## Effect of myriocin on plasma sphingolipids in Ldlr-/- mice fed a trans-fat high-fat diet

Male and female Ldlr-/- mice were fed a high-fat diet for 16 weeks, with or without 2.2 mg/kg myriocin mixed into the food. The fat came entirely from Primex, a partially hydrogenated vegetable shortening rich in trans fatty acids. Myriocin blocks serine palmitoyltransferase, the rate-limiting first enzyme of sphingolipid synthesis.

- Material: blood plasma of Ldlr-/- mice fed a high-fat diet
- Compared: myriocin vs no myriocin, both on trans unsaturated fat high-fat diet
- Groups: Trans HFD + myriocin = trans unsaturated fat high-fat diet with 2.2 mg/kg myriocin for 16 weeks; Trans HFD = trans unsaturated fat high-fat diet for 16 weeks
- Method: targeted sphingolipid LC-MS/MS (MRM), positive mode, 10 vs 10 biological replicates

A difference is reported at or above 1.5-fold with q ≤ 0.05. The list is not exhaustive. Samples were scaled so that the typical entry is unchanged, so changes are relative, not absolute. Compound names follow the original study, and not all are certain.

Of 56 compounds compared, 2 were higher and 19 lower in “Trans HFD + myriocin” than in “Trans HFD”.

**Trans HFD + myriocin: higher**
SM 38:3;O2: 3.2x, 10/10 agree; SM 36:0;O2: 2.6x, 10/10 agree.

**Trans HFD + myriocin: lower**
Cer 18:0;O2/23:0: 5.5x, 10/10 agree; Cer 18:0;O2/24:0: 5.5x, 10/10 agree; Cer 18:0;O2/22:0: 4.5x, 10/10 agree; Cer 18:1;O2/25:0: 4.2x, 10/10 agree; Cer 18:0;O/23:0: 3.6x, 10/10 agree; Cer 18:1;O2/23:0: 3.4x, 10/10 agree; Cer 18:1;O2/24:0: 2.8x, 10/10 agree; Cer 18:0;O/24:0: 2.7x, 10/10 agree; Cer 18:1;O2/24:1: 2.5x, 10/10 agree; Cer 18:0;O2/22:1: 2.5x, 10/10 agree; Cer 18:1;O2/22:1: 2.4x, 10/10 agree; SM 42:0;O2: 2.3x, 10/10 agree; Cer 18:1;O2/16:1: 2.2x, 10/10 agree.
Cer 18:1;O2/22:0: 2.2x, 10/10 agree; Cer 18:1;O2/16:0: 2.1x, 10/10 agree; SM 42:1;O2: 1.9x, 10/10 agree; Cer 18:0;O/24:1: 1.7x, 10/10 agree; HexCer 18:1;O2/23:0: 1.6x, 10/10 agree; Cer 18:0;O2/24:1: 1.6x, 10/10 agree.

Decreases dominate and fall mainly on dihydroceramides, 1-deoxydihydroceramides and ceramides, along with the very-long-chain sphingomyelins SM 42:0 and 42:1. Two sphingomyelins, SM 38:3 and SM 36:0, rise instead.